Title: fhl1C Four and a half LIM domains 1 protein, isoform C in Sus scrofa

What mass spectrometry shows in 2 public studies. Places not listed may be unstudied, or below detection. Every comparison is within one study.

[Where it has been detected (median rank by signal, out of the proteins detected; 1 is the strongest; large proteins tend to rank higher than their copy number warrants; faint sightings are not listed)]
- artery: no. 94 of 2100 (1 study)

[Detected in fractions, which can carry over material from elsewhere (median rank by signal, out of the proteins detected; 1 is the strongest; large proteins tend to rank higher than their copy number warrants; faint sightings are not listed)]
- artery, decellularized extracellular matrix: no. 110 of 2400 (1 study)
- stomach, extracellular matrix: no. 76 of 560 (1 study)
- small intestine, extracellular matrix: no. 190 of 700 (1 study)